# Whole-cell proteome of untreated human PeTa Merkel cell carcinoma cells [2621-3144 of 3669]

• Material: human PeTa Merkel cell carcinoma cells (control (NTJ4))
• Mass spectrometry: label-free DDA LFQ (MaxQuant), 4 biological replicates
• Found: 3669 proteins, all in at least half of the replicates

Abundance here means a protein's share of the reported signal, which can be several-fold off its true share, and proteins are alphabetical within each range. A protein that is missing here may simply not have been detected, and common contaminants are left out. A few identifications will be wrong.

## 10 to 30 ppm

| symbol | description |
| --- | --- |
| AAR2 | Protein AAR2 homolog |
| AARSD1 | Alanyl-tRNA editing protein Aarsd1 |
| AATF | Protein AATF |
| ABCF2 | ATP-binding cassette sub-family F member 2 |
| ABHD17B | Alpha/beta hydrolase domain-containing protein 17B |
| ACAA1 | 3-ketoacyl-CoA thiolase, peroxisomal |
| ACP2 | Lysosomal acid phosphatase |
| ACTR1B | Beta-centractin |
| ACTR5 | Actin-related protein 5 |
| ADISSP | Adipose-secreted signaling protein |
| ADRM1 | Proteasomal ubiquitin receptor ADRM1 |
| AGFG1 | Arf-GAP domain and FG repeat-containing protein 1 |
| AKT1S1 | Proline-rich AKT1 substrate 1 |
| ALKBH5 | RNA demethylase ALKBH5 |
| AMPD2 | AMP deaminase 2 |
| ANAPC7 | Anaphase-promoting complex subunit 7 |
| AP1M2 | AP-1 complex subunit mu-2 |
| AP2S1 | AP-2 complex subunit sigma |
| AP3S1 | AP-3 complex subunit sigma-1 |
| APBB1 | Amyloid beta precursor protein binding family B member 1 |
| APP | Amyloid-beta precursor protein |
| ARFGAP3 | ADP-ribosylation factor GTPase-activating protein 3 |
| ARFIP2 | Arfaptin-2 |
| ARHGAP4 | Rho GTPase-activating protein 4 |
| ARID2 | AT-rich interactive domain-containing protein 2 |
| ARID3A | AT-rich interactive domain-containing protein 3A |
| ARMT1 | Damage-control phosphatase ARMT1 |
| ARPP19 | cAMP-regulated phosphoprotein 19 |
| ASCC1 | Activating signal cointegrator 1 complex subunit 1 |
| ATF7IP | Activating transcription factor 7-interacting protein 1 |
| ATG5 | Autophagy protein 5 |
| ATG9A | Autophagy-related protein 9A |
| ATL2 | Atlastin-2 |
| ATOH1 | Transcription factor ATOH1 |
| ATP2B1 | Plasma membrane calcium-transporting ATPase 1 |
| ATP5ME | ATP synthase F(0) complex subunit e, mitochondrial |
| ATP6V1G1 | V-type proton ATPase subunit G 1 |
| ATXN3 | Ataxin-3 |
| AUH | Methylglutaconyl-CoA hydratase, mitochondrial |
| BAIAP2 | BAR/IMD domain-containing adapter protein 2 |
| BAIAP2L1 | BAR/IMD domain-containing adapter protein 2-like 1 |
| BCKDK | Branched-chain alpha-ketoacid dehydrogenase kinase |
| BCL2L13 | Bcl-2-like protein 13 |
| BCR | Breakpoint cluster region protein |
| BMS1 | Ribosome biogenesis protein BMS1 homolog |
| BPGM | Bisphosphoglycerate mutase |
| BPTF | Nucleosome-remodeling factor subunit BPTF |
| BRAT1 | Integrator complex assembly factor BRAT1 |
| BRMS1L | Breast cancer metastasis-suppressor 1-like protein |
| C11orf68 | UPF0696 protein C11orf68 |
| C17orf75 | Protein Njmu-R1 |
| C2CD4C | C2 calcium-dependent domain-containing protein 4C |
| C2CD5 | C2 domain-containing protein 5 |
| C2orf49 | Ashwin |
| C5orf22 | UPF0489 protein C5orf22 |
| CAAP1 | Caspase activity and apoptosis inhibitor 1 |
| CAMK1D | Calcium/calmodulin-dependent protein kinase type 1D |
| CAMK2B | Calcium/calmodulin-dependent protein kinase type II subunit beta |
| CAMKV | CaM kinase-like vesicle-associated protein |
| CARS2 | Probable cysteine--tRNA ligase, mitochondrial |
| CASP2 | Caspase-2 |
| CBFA2T2 | Protein CBFA2T2 |
| CBFB | Core-binding factor subunit beta |
| CBX2 | Chromobox protein homolog 2 |
| CCDC12 | Coiled-coil domain-containing protein 12 |
| CCDC22 | Coiled-coil domain-containing protein 22 |
| CD151 | CD151 antigen |
| CD59 | CD59 glycoprotein |
| CDC42BPG | Serine/threonine-protein kinase MRCK gamma |
| CDK19/CDK8 | Cyclin-dependent kinase 19 |
| CENPF | Centromere protein F |
| CEP290 | Centrosomal protein of 290 kDa |
| CEP41 | Centrosomal protein of 41 kDa |
| CEP85 | Centrosomal protein of 85 kDa |
| CHAF1A | Chromatin assembly factor 1 subunit A |
| CHAF1B | Chromatin assembly factor 1 subunit B |
| CHGB | Secretogranin-1 |
| CHMP1A | Charged multivesicular body protein 1a |
| CHMP3 | Charged multivesicular body protein 3 |
| CHN1 | N-chimaerin |
| CIAO1 | Probable cytosolic iron-sulfur protein assembly protein CIAO1 |
| CIAO2B | Cytosolic iron-sulfur assembly component 2B |
| CLGN | Calmegin |
| CLIP2 | CAP-Gly domain-containing linker protein 2 |
| CLPX | ATP-dependent clpX-like chaperone, mitochondrial |
| CNOT10 | CCR4-NOT transcription complex subunit 10 |
| CNOT6L/CNOT6 | CCR4-NOT transcription complex subunit 6-like |
| COG2 | Conserved oligomeric Golgi complex subunit 2 |
| COG6 | Conserved oligomeric Golgi complex subunit 6 |
| COG7 | Conserved oligomeric Golgi complex subunit 7 |
| COMMD2 | COMM domain-containing protein 2 |
| COMMD3 | COMM domain-containing protein 3 |
| COTL1 | Coactosin-like protein |
| CPLX1 | Complexin-1 |
| CPSF4 | Cleavage and polyadenylation specificity factor subunit 4 |
| CREB1/ATF1 | Cyclic AMP-responsive element-binding protein 1 |
| CRTC1 | CREB-regulated transcription coactivator 1 |
| CRYZ | Quinone oxidoreductase |
| CST3 | Cystatin-C |
| CSTF2T | Cleavage stimulation factor subunit 2 tau variant |
| CTSA | Lysosomal protective protein |
| CUX1 | Protein CASP |
| CWF19L1 | CWF19-like protein 1 |
| CXADR | Coxsackievirus and adenovirus receptor |
| CXCR4 | C-X-C chemokine receptor type 4 |
| DCP1A | mRNA-decapping enzyme 1A |
| DCX | Neuronal migration protein doublecortin |
| DDA1 | DET1- and DDB1-associated protein 1 |
| DDI2 | Protein DDI1 homolog 2 |
| DDX49 | Probable ATP-dependent RNA helicase DDX49 |
| DDX59 | Probable ATP-dependent RNA helicase DDX59 |
| DHCR24 | Delta(24)-sterol reductase |
| DLGAP4 | Disks large-associated protein 4 |
| DNAJB6 | DnaJ homolog subfamily B member 6 |
| DNAJC10 | DnaJ homolog subfamily C member 10 |
| DNPEP | Aspartyl aminopeptidase |
| DOCK10 | Dedicator of cytokinesis protein 10 |
| DOCK7 | Dedicator of cytokinesis protein 7 |
| DPM3 | Dolichol-phosphate mannosyltransferase subunit 3 |
| DSN1 | Kinetochore-associated protein DSN1 homolog |
| DTD1 | D-aminoacyl-tRNA deacylase 1 |
| EBF1/EBF3 | Transcription factor COE1 |
| EBNA1BP2 | Probable rRNA-processing protein EBP2 |
| EDC3 | Enhancer of mRNA-decapping protein 3 |
| EED | Polycomb protein EED |
| EIF4G3 | Eukaryotic translation initiation factor 4 gamma 3 |
| ELMOD2 | ELMO domain-containing protein 2 |
| ELOA | Elongin-A |
| ELP2 | Elongator complex protein 2 |
| EMD | Emerin |
| ENSA | Alpha-endosulfine |
| EP400 | E1A-binding protein p400 |
| EPHB2 | Ephrin type-B receptor 2 |
| EPN1 | Epsin-1 |
| ERCC3 | General transcription and DNA repair factor IIH helicase/translocase subunit XPB |
| ERG28 | Ergosterol biosynthetic protein 28 homolog |
| ERGIC1 | Endoplasmic reticulum-Golgi intermediate compartment protein 1 |
| EXOC3 | Exocyst complex component 3 |
| EXOSC8 | Exosome complex component RRP43 |
| FADS2 | Acyl-CoA 6-desaturase |
| FAM120B | Constitutive coactivator of peroxisome proliferator-activated receptor gamma |
| FAM136A | Protein FAM136A |
| FAM91A1 | Protein FAM91A1 |
| FASTKD2 | FAST kinase domain-containing protein 2, mitochondrial |
| FBLL1 | RNA 2'-O-methyltransferase FBLL1 |
| FECH | Ferrochelatase, mitochondrial |
| FIBP | Acidic fibroblast growth factor intracellular-binding protein |
| FNBP1L | Formin-binding protein 1-like |
| FNBP4 | Formin-binding protein 4 |
| FOXRED1 | FAD-dependent oxidoreductase domain-containing protein 1 |
| FTSJ3 | pre-rRNA 2'-O-ribose RNA methyltransferase FTSJ3 |
| FYTTD1 | UAP56-interacting factor |
| GADD45GIP1 | Large ribosomal subunit protein mL64 |
| GAK | Cyclin-G-associated kinase |
| GCDH | Glutaryl-CoA dehydrogenase, mitochondrial |
| GGA1 | ADP-ribosylation factor-binding protein GGA1 |
| GLYR1 | Cytokine-like nuclear factor N-PAC |
| GMPPA | Mannose-1-phosphate guanylyltransferase regulatory subunit alpha |
| GNPNAT1 | Glucosamine 6-phosphate N-acetyltransferase |
| GOLGA3 | Golgin subfamily A member 3 |
| GOLIM4 | Golgi integral membrane protein 4 |
| GOPC | Golgi-associated PDZ and coiled-coil motif-containing protein |
| GPC3 | Glypican-3 |
| GPD1L | Glycerol-3-phosphate dehydrogenase 1-like protein |
| GPT2 | Alanine aminotransferase 2 |
| GRPEL2 | GrpE protein homolog 2, mitochondrial |
| GSTK1 | Glutathione S-transferase kappa 1 |
| GTF2E1 | General transcription factor IIE subunit 1 |
| GTF2E2 | Transcription initiation factor IIE subunit beta |
| GTF2H1 | General transcription factor IIH subunit 1 |
| GTF2H2C/GTF2H2 | General transcription factor IIH subunit 2-like protein |
| GTF2H4 | General transcription factor IIH subunit 4 |
| GTPBP3 | 5-taurinomethyluridine-[tRNA] synthase subunit GTPB3, mitochondrial |
| GUF1 | Translation factor GUF1, mitochondrial |
| HDAC3 | Histone deacetylase 3 |
| HECA | Headcase protein homolog |
| HECTD4 | Probable E3 ubiquitin-protein ligase HECTD4 |
| HIRIP3 | HIRA-interacting protein 3 |
| HLA-B | HLA class I histocompatibility antigen, B alpha chain |
| HMCES | Abasic site processing protein HMCES |
| HMGA1 | High mobility group protein HMG-I/HMG-Y |
| HS2ST1 | Heparan sulfate 2-O-sulfotransferase 1 |
| HSD17B7 | 3-keto-steroid reductase/17-beta-hydroxysteroid dehydrogenase 7 |
| HYCC1 | Hyccin |
| IBA57 | Iron-sulfur cluster assembly factor IBA57, mitochondrial |
| IFT27 | Intraflagellar transport protein 27 homolog |
| IGBP1 | Immunoglobulin-binding protein 1 |
| INTS10 | Integrator complex subunit 10 |
| INTS14 | Integrator complex subunit 14 |
| INTS2 | Integrator complex subunit 2 |
| INTS4 | Integrator complex subunit 4 |
| INTS6 | Integrator complex subunit 6 |
| ISCA2 | Iron-sulfur cluster assembly 2 homolog, mitochondrial |
| ISY1 | Pre-mRNA-splicing factor ISY1 homolog |
| KAT7 | Histone acetyltransferase KAT7 |
| KAT8 | Histone acetyltransferase KAT8 |
| KCNAB2 | Voltage-gated potassium channel subunit beta-2 |
| KCTD12 | BTB/POZ domain-containing protein KCTD12 |
| KHDC4 | KH homology domain-containing protein 4 |
| KIDINS220 | Kinase D-interacting substrate of 220 kDa |
| KIF13B | Kinesin-like protein KIF13B |
| KIF22 | Kinesin-like protein KIF22 |
| KIF4A/KIF4B | Chromosome-associated kinesin KIF4A |
| KMT2A | Histone-lysine N-methyltransferase 2A |
| KPNA1 | Importin subunit alpha-5 |
| KPNA4 | Importin subunit alpha-3 |
| KRI1 | Protein KRI1 homolog |
| L1CAM | Neural cell adhesion molecule L1 |
| LCLAT1 | Lysocardiolipin acyltransferase 1 |
| LEMD3 | Inner nuclear membrane protein Man1 |
| LGALS3 | Galectin-3 |
| LPCAT3 | Lysophospholipid acyltransferase 5 |
| LRRC57 | Leucine-rich repeat-containing protein 57 |
| LRRFIP1 | Leucine-rich repeat flightless-interacting protein 1 |
| LSG1 | Large subunit GTPase 1 homolog |
| LSM1 | U6 snRNA-associated Sm-like protein LSm1 |
| LSR | Lipolysis-stimulated lipoprotein receptor |
| LZTFL1 | Leucine zipper transcription factor-like protein 1 |
| MACF1 | Microtubule-actin cross-linking factor 1, isoforms 1/2/3/4/5 |
| MAN2B1 | Lysosomal alpha-mannosidase |
| MAP2K4 | Dual specificity mitogen-activated protein kinase kinase 4 |
| MAP7D1 | MAP7 domain-containing protein 1 |
| MAPK13 | Mitogen-activated protein kinase 13 |
| MAPK14 | Mitogen-activated protein kinase 14 |
| MAPK3 | Mitogen-activated protein kinase 3 |
| MAPK8IP3 | C-Jun-amino-terminal kinase-interacting protein 3 |
| MARK3 | MAP/microtubule affinity-regulating kinase 3 |
| MCRIP1 | Mapk-regulated corepressor-interacting protein 1 |
| MCU | Calcium uniporter protein, mitochondrial |
| MDK | Midkine |
| MED14 | Mediator of RNA polymerase II transcription subunit 14 |
| MED16 | Mediator of RNA polymerase II transcription subunit 16 |
| MED20 | Mediator of RNA polymerase II transcription subunit 20 |
| MED23 | Mediator of RNA polymerase II transcription subunit 23 |
| MESD | LRP chaperone MESD |
| MIEN1 | Migration and invasion enhancer 1 |
| MINPP1 | Multiple inositol polyphosphate phosphatase 1 |
| MIPEP | Mitochondrial intermediate peptidase |
| MIS12 | Protein MIS12 homolog |
| MLH1 | DNA mismatch repair protein Mlh1 |
| MMAB | Corrinoid adenosyltransferase MMAB |
| MMTAG2 | Multiple myeloma tumor-associated protein 2 |
| MOV10 | Helicase MOV-10 |
| MROH1 | Maestro heat-like repeat-containing protein family member 1 |
| MRPL11 | Large ribosomal subunit protein uL11m |
| MRPL14 | Large ribosomal subunit protein uL14m |
| MRPL16 | Large ribosomal subunit protein uL16m |
| MRPL2 | Large ribosomal subunit protein uL2m |
| MRPL21 | Large ribosomal subunit protein bL21m |
| MRPL23 | Large ribosomal subunit protein uL23m |
| MRPL43 | Large ribosomal subunit protein mL43 |
| MRPL45 | Large ribosomal subunit protein mL45 |
| MRPL48 | Large ribosomal subunit protein mL48 |
| MRPL55 | Large ribosomal subunit protein mL55 |
| MRPL58 | Large ribosomal subunit protein mL62 |
| MRPL9 | Large ribosomal subunit protein bL9m |
| MRPS17 | Small ribosomal subunit protein uS17m |
| MRPS24 | Small ribosomal subunit protein uS3m |
| MRPS26 | Small ribosomal subunit protein mS26 |
| MRTO4 | mRNA turnover protein 4 homolog |
| MTFR1L | Mitochondrial fission regulator 1-like |
| MTMR9 | Myotubularin-related protein 9 |
| MTPAP | Poly(A) RNA polymerase, mitochondrial |
| MTX3 | Metaxin-3 |
| MVK | Mevalonate kinase |
| MYCBP2 | E3 ubiquitin-protein ligase MYCBP2 |
| MYO18A | Unconventional myosin-XVIIIa |
| MYO1D | Unconventional myosin-Id |
| NAA35 | N-alpha-acetyltransferase 35, NatC auxiliary subunit |
| NAGA | Alpha-N-acetylgalactosaminidase |
| NAPRT | Nicotinate phosphoribosyltransferase |
| NAV1 | Neuron navigator 1 |
| NBAS | NBAS subunit of NRZ tethering complex |
| NBN | Nibrin |
| NCAPH2 | Condensin-2 complex subunit H2 |
| NCDN | Neurochondrin |
| NCK2 | Cytoplasmic protein NCK2 |
| NCOR1 | Nuclear receptor corepressor 1 |
| NDUFAF1 | Complex I intermediate-associated protein 30, mitochondrial |
| NDUFB1 | NADH dehydrogenase [ubiquinone] 1 beta subcomplex subunit 1 |
| NECTIN2 | Nectin-2 |
| NEFH | Neurofilament heavy polypeptide |
| NFS1 | Cysteine desulfurase |
| NHEJ1 | Non-homologous end-joining factor 1 |
| NHERF2 | Na(+)/H(+) exchange regulatory cofactor NHE-RF2 |
| NIPSNAP3A | Protein NipSnap homolog 3A |
| NKIRAS2 | NF-kappa-B inhibitor-interacting Ras-like protein 2 |
| NKRF | NF-kappa-B-repressing factor |
| NMD3 | 60S ribosomal export protein NMD3 |
| NOC3L | Nucleolar complex protein 3 homolog |
| NOC4L | Nucleolar complex protein 4 homolog |
| NOL6 | Nucleolar protein 6 |
| NOL9 | Polynucleotide 5'-hydroxyl-kinase NOL9 |
| NR2C2 | Nuclear receptor subfamily 2 group C member 2 |
| NRBP1 | Nuclear receptor-binding protein |
| NUP37 | Nucleoporin Nup37 |
| NYNRIN | Protein NYNRIN |
| OGA | Protein O-GlcNAcase |
| OGFOD1 | Prolyl 3-hydroxylase OGFOD1 |
| OPTN | Optineurin |
| ORC4 | Origin recognition complex subunit 4 |
| OSBPL11 | Oxysterol-binding protein-related protein 11 |
| OSBPL9 | Oxysterol-binding protein-related protein 9 |
| P3H1 | Prolyl 3-hydroxylase 1 |
| PACS1 | Phosphofurin acidic cluster sorting protein 1 |
| PACSIN1 | Protein kinase C and casein kinase substrate in neurons protein 1 |
| PALLD | Palladin |
| PAM16 | Mitochondrial import inner membrane translocase subunit TIM16 |
| PATL1 | Protein PAT1 homolog 1 |
| PAX6 | Paired box protein Pax-6 |
| PAXIP1 | PAX-interacting protein 1 |
| PAXX | Protein PAXX |
| PBXIP1 | Pre-B-cell leukemia transcription factor-interacting protein 1 |
| PCID2 | PCI domain-containing protein 2 |
| PCNP | PEST proteolytic signal-containing nuclear protein |
| PDK1 | [Pyruvate dehydrogenase (acetyl-transferring)] kinase isozyme 1, mitochondrial |
| PDP1 | [Pyruvate dehydrogenase [acetyl-transferring]]-phosphatase 1, mitochondrial |
| PEG3 | Paternally-expressed gene 3 protein |
| PEX11B | Peroxisomal membrane protein 11B |
| PHF10 | PHD finger protein 10 |
| PHF21A | PHD finger protein 21A |
| PHIP | PH-interacting protein |
| PHLDB1 | Pleckstrin homology-like domain family B member 1 |
| PICALM | Phosphatidylinositol-binding clathrin assembly protein |
| PIP4K2A | Phosphatidylinositol 5-phosphate 4-kinase type-2 alpha |
| PIP4P1 | Type 1 phosphatidylinositol 4,5-bisphosphate 4-phosphatase |
| PKN2 | Serine/threonine-protein kinase N2 |
| PKP2 | Plakophilin-2 |
| PLEKHA5 | Pleckstrin homology domain-containing family A member 5 |
| PODXL2 | Podocalyxin-like protein 2 |
| POFUT2 | GDP-fucose protein O-fucosyltransferase 2 |
| POLA2 | DNA polymerase alpha subunit B |
| POLDIP2 | Polymerase delta-interacting protein 2 |
| POLE | DNA polymerase epsilon catalytic subunit A |
| POLE2 | DNA polymerase epsilon subunit 2 |
| POLR1A | DNA-directed RNA polymerase I subunit RPA1 |
| POP7 | Ribonuclease P protein subunit p20 |
| PPFIA3 | Liprin-alpha-3 |
| PPHLN1 | Periphilin-1 |
| PPIL1 | Peptidyl-prolyl cis-trans isomerase-like 1 |
| PPIL3 | Peptidyl-prolyl cis-trans isomerase-like 3 |
| PPP2R5E | Serine/threonine-protein phosphatase 2A 56 kDa regulatory subunit epsilon isoform |
| PRKAG1 | 5'-AMP-activated protein kinase subunit gamma-1 |
| PRODH | Proline dehydrogenase 1, mitochondrial |
| PRR36 | Proline-rich protein 36 |
| PRXL2B | Prostamide/prostaglandin F synthase |
| PSME3IP1 | PSME3-interacting protein |
| PSMG2 | Proteasome assembly chaperone 2 |
| PTDSS1 | Phosphatidylserine synthase 1 |
| PTGR3 | Prostaglandin reductase 3 |
| PTPN2 | Tyrosine-protein phosphatase non-receptor type 2 |
| PTPRA | Receptor-type tyrosine-protein phosphatase alpha |
| PTRH2 | Peptidyl-tRNA hydrolase 2, mitochondrial |
| QSER1 | Glutamine and serine-rich protein 1 |
| RAB18 | Ras-related protein Rab-18 |
| RAB3GAP1 | Rab3 GTPase-activating protein catalytic subunit |
| RAB8B | Ras-related protein Rab-8B |
| RALGAPA1 | Ral GTPase-activating protein subunit alpha-1 |
| RANBP6 | Ran-binding protein 6 |
| RARS2 | Probable arginine--tRNA ligase, mitochondrial |
| RASA1 | Ras GTPase-activating protein 1 |
| RASA4/RASA4B | Ras GTPase-activating protein 4 |
| RASAL1 | RasGAP-activating-like protein 1 |
| RBBP5 | Retinoblastoma-binding protein 5 |
| RBFOX1/RBFOX2/RBFOX3 | RNA binding protein fox-1 homolog 1 |
| RBM28 | RNA-binding protein 28 |
| RBM45 | RNA-binding protein 45 |
| RBM5 | RNA-binding protein 5 |
| REEP6 | Receptor expression-enhancing protein 6 |
| RELCH | RAB11-binding protein RELCH |
| REXO2 | Oligoribonuclease, mitochondrial |
| RFX1/RFX2 | MHC class II regulatory factor RFX1 |
| RIMOC1 | RAB7A-interacting MON1-CCZ1 complex subunit 1 |
| RNF114 | E3 ubiquitin-protein ligase RNF114 |
| RNF2 | E3 ubiquitin-protein ligase RING2 |
| RNF214 | RING finger protein 214 |
| RNF220 | E3 ubiquitin-protein ligase RNF220 |
| RPF2 | Ribosome production factor 2 homolog |
| RPL7L1 | Ribosomal protein uL30-like |
| RPP38 | Ribonuclease P protein subunit p38 |
| RPS29 | Small ribosomal subunit protein uS14 |
| RPS6KB1 | Ribosomal protein S6 kinase beta-1 |
| RRM2B | Ribonucleoside-diphosphate reductase subunit M2 B |
| RRP8 | Ribosomal RNA-processing protein 8 |
| RSBN1 | Lysine-specific demethylase 9 |
| RTF1 | RNA polymerase-associated protein RTF1 homolog |
| RTF2 | Replication termination factor 2 |
| RUFY1 | RUN and FYVE domain-containing protein 1 |
| RUFY3 | Protein RUFY3 |
| RXRB | Retinoic acid receptor RXR-beta |
| S100A13 | Protein S100-A13 |
| SAMD4B | Protein Smaug homolog 2 |
| SAMHD1 | Deoxynucleoside triphosphate triphosphohydrolase SAMHD1 |
| SAP130 | Histone deacetylase complex subunit SAP130 |
| SAP30 | Histone deacetylase complex subunit SAP30 |
| SCFD2 | Sec1 family domain-containing protein 2 |
| SCML2 | Sex comb on midleg-like protein 2 |
| SCO1 | Protein SCO1 homolog, mitochondrial |
| SDAD1 | Protein SDA1 homolog |
| SDF2L1 | Stromal cell-derived factor 2-like protein 1 |
| SEC23IP | SEC23-interacting protein |
| SEC24D | Protein transport protein Sec24D |
| SEPHS2 | Selenide, water dikinase 2 |
| SEPTIN3 | Neuronal-specific septin-3 |
| SEPTIN8 | Septin-8 |
| SERPINB5 | Serpin B5 |
| SETD1A | Histone-lysine N-methyltransferase SETD1A |
| SIGIRR | Single Ig IL-1-related receptor |
| SIGMAR1 | Sigma non-opioid intracellular receptor 1 |
| SLC25A13 | Electrogenic aspartate/glutamate antiporter SLC25A13, mitochondrial |
| SLC29A1 | Equilibrative nucleoside transporter 1 |
| SLC35E1 | Solute carrier family 35 member E1 |
| SLC4A7 | Sodium bicarbonate cotransporter 3 |
| SMAD2/SMAD3/SMAD9 | Mothers against decapentaplegic homolog 2 |
| SMAP2 | Stromal membrane-associated protein 2 |
| SMPD1 | Sphingomyelin phosphodiesterase |
| SMPD4 | Sphingomyelin phosphodiesterase 4 |
| SNAP29 | Synaptosomal-associated protein 29 |
| SNRNP27 | U4/U6.U5 small nuclear ribonucleoprotein 27 kDa protein |
| SNX18 | Sorting nexin-18 |
| SNX27 | Sorting nexin-27 |
| SNX3 | Sorting nexin-3 |
| SNX9 | Sorting nexin-9 |
| SPC25 | Kinetochore protein Spc25 |
| SRI | Sorcin |
| STK3 | Serine/threonine-protein kinase 3 |
| STRIP1 | Striatin-interacting protein 1 |
| STRN3 | Striatin-3 |
| STUB1 | E3 ubiquitin-protein ligase CHIP |
| SUGP1 | SURP and G-patch domain-containing protein 1 |
| SYAP1 | Synapse-associated protein 1 |
| TAF4 | Transcription initiation factor TFIID subunit 4 |
| TAF9B/TAF9 | Transcription initiation factor TFIID subunit 9B |
| TARS2 | Threonine--tRNA ligase, mitochondrial |
| TBC1D17 | TBC1 domain family member 17 |
| TBC1D23 | TBC1 domain family member 23 |
| TBC1D4 | TBC1 domain family member 4 |
| TBL3 | Transducin beta-like protein 3 |
| TCAF1 | TRPM8 channel-associated factor 1 |
| TCEA3 | Transcription elongation factor A protein 3 |
| TCEAL5/TCEAL3/TCEAL6 | Transcription elongation factor A protein-like 5 |
| TCP11L1 | T-complex protein 11-like protein 1 |
| TDP1 | Tyrosyl-DNA phosphodiesterase 1 |
| TELO2 | Telomere length regulation protein TEL2 homolog |
| TFAP2B | Transcription factor AP-2-beta |
| TFB1M | Dimethyladenosine transferase 1, mitochondrial |
| THNSL1 | Threonine synthase-like 1 |
| THOC7 | THO complex subunit 7 |
| TIMM10B | Mitochondrial import inner membrane translocase subunit Tim10 B |
| TIMM23/TIMM23B | Mitochondrial import inner membrane translocase subunit Tim23 |
| TJP1 | Tight junction protein 1 |
| TK1 | Thymidine kinase, cytosolic |
| TM9SF1 | Transmembrane 9 superfamily member 1 |
| TMED1 | Transmembrane emp24 domain-containing protein 1 |
| TMED3 | Transmembrane emp24 domain-containing protein 3 |
| TMEM214 | Transmembrane protein 214 |
| TMEM263 | Transmembrane protein 263 |
| TMF1 | TATA element modulatory factor |
| TMOD2 | Tropomodulin-2 |
| TNKS1BP1 | 182 kDa tankyrase-1-binding protein |
| TNPO3 | Transportin-3 |
| TOM1L2 | TOM1-like protein 2 |
| TOP3A | DNA topoisomerase 3-alpha |
| TOR1A | Torsin-1A |
| TOR2A | Torsin-2A |
| TRAPPC6B | Trafficking protein particle complex subunit 6B |
| TRIP11 | Thyroid receptor-interacting protein 11 |
| TRIP12 | E3 ubiquitin-protein ligase TRIP12 |
| TRMT11 | tRNA (guanine(10)-N(2))-methyltransferase TRMT11 |
| TSEN34 | tRNA-splicing endonuclease subunit Sen34 |
| TSPAN14 | Tetraspanin-14 |
| TSPYL5 | Testis-specific Y-encoded-like protein 5 |
| TST | Thiosulfate sulfurtransferase |
| TTC5 | Tetratricopeptide repeat protein 5 |
| TTI1 | TELO2-interacting protein 1 homolog |
| TTK | Dual specificity protein kinase TTK |
| TUBB4A | Tubulin beta-4A chain |
| TUBGCP3 | Gamma-tubulin complex component 3 |
| TXLNG | Gamma-taxilin |
| TXNDC9 | Thioredoxin domain-containing protein 9 |
| TXNL4A | Thioredoxin-like protein 4A |
| UBA5 | Ubiquitin-like modifier-activating enzyme 5 |
| UBE2Z | Ubiquitin-conjugating enzyme E2 Z |
| UBXN4 | UBX domain-containing protein 4 |
| UGDH | UDP-glucose 6-dehydrogenase |
| UGT8 | 2-hydroxyacylsphingosine 1-beta-galactosyltransferase |
| UPF3B | Regulator of nonsense transcripts 3B |
| UQCC2 | Ubiquinol-cytochrome c reductase complex assembly factor 2 |
| UQCR10 | Cytochrome b-c1 complex subunit 9 |
| URB1 | Nucleolar pre-ribosomal-associated protein 1 |
| USP11 | Ubiquitin carboxyl-terminal hydrolase 11 |
| USP13 | Ubiquitin carboxyl-terminal hydrolase 13 |
| USP34 | Ubiquitin carboxyl-terminal hydrolase 34 |
| USP4 | Ubiquitin carboxyl-terminal hydrolase 4 |
| UXT | Protein UXT |
| VAV2 | Guanine nucleotide exchange factor VAV2 |
| VKORC1L1 | Vitamin K epoxide reductase complex subunit 1-like protein 1 |
| VPS18 | Vacuolar protein sorting-associated protein 18 homolog |
| VPS25 | Vacuolar protein-sorting-associated protein 25 |
| VPS26C | Vacuolar protein sorting-associated protein 26C |
| VPS33B | Vacuolar protein sorting-associated protein 33B |
| VPS35L | VPS35 endosomal protein-sorting factor-like |
| VPS37C | Vacuolar protein sorting-associated protein 37C |
| WASHC5 | WASH complex subunit 5 |
| WDFY1 | WD repeat and FYVE domain-containing protein 1 |
| WDR36 | WD repeat-containing protein 36 |
| WDR43 | WD repeat-containing protein 43 |
| WDR47 | WD repeat-containing protein 47 |
| WDR48 | WD repeat-containing protein 48 |
| XPC | DNA repair protein complementing XP-C cells |
| YEATS4 | YEATS domain-containing protein 4 |
| YIPF4 | Protein YIPF4 |
| YTHDC1 | YTH domain-containing protein 1 |
| YTHDF2 | YTH domain-containing family protein 2 |
| ZC3H13 | Zinc finger CCCH domain-containing protein 13 |
| ZMIZ1 | Zinc finger MIZ domain-containing protein 1 |
| ZNF292 | Zinc finger protein 292 |
| ZNF346 | Zinc finger protein 346 |
| ZNF385A | Zinc finger protein 385A |
| ZNF451 | E3 SUMO-protein ligase ZNF451 |
| ZNF512B | Zinc finger protein 512B |
| ZNF687 | Zinc finger protein 687 |
| ZNF787 | Zinc finger protein 787 |
| ZNF830 | Zinc finger protein 830 |